SCO1086, Transglutaminase-like domain-containing protein in Streptomyces coelicolor

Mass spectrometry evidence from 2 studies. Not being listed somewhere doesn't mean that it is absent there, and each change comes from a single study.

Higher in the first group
M1152 vs M145 at 33 h after inoculation [mycelium of Streptomyces coelicolor M1152 from batch fermentations vs mycelium of Streptomyces coelicolor M145 from batch fermentations]: 2.6x (n=3)
strain 2H1A vs wild type [Streptomyces coelicolor colonies grown on SFM agar]: quantified only in 2H1A (n=3)
strain 2H1I vs wild type [Streptomyces coelicolor colonies grown on SFM agar]: quantified only in 2H1I (n=3)
strain 8H1B vs wild type [Streptomyces coelicolor colonies grown on SFM agar]: quantified only in 8H1B (n=3)
strain 9H1A vs wild type [Streptomyces coelicolor colonies grown on SFM agar]: quantified only in 9H1A (n=3)
strain 9H1B vs wild type [Streptomyces coelicolor colonies grown on SFM agar]: quantified only in 9H1B (n=3)

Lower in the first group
41 h vs 29 h after inoculation (after vs before phosphate depletion) [mycelium of Streptomyces coelicolor M145 from batch fermentations]: 3.9x (n=3)
65 h vs 33 h after inoculation (after vs before phosphate depletion) [mycelium of Streptomyces coelicolor M1152 from batch fermentations]: 4.3x (n=3)